Title: yqiK – Uncharacterized protein YqiK, Bacillus subtilis [P54527]

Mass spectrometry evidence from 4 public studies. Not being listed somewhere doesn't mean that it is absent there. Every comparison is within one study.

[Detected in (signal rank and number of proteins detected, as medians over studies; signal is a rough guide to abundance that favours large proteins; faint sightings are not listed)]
pellicle biofilm  #1200 of 2500 (1 study)
cultured cells  #1100 of 1900 (2 studies, 1100 to 1200)

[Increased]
3% ethanol (60 min) vs untreated, in Bacillus subtilis PY79 wild-type cells: 2.9x (n=3)
3% ethanol (60 min) vs untreated, in stressosome deletion strain, in Bacillus subtilis PY79 cells with clean deletion of rsbRA-rsbS and all other stressosome components: 2.7x (n=3)
3% ethanol (60 min) vs untreated, in rsbRA/rsbS stop-codon strain, in Bacillus subtilis PY79 cells with stop codons in rsbRA and rsbS and deletion of other stressosome components: 3.7x (n=3)
30 min at 54 °C vs before heat shock, ymcA deletion, in Bacillus subtilis cultures grown in LB medium at 37 °C: 2.3x (n=3)
60 min at 54 °C vs before heat shock, ymcA deletion, in Bacillus subtilis cultures grown in LB medium at 37 °C: 2.2x (n=3)